A0A8D1I2U8 Alpha-1,4 glucan phosphorylase in Sus scrofa

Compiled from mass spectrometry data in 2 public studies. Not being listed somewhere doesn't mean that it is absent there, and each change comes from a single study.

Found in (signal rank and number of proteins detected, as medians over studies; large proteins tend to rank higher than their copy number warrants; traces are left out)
vocal fold; rank 21 of 1600 (1 study)
heart; rank 85 of 1400 (1 study)
small intestine submucosa; rank 120 of 1300 (1 study)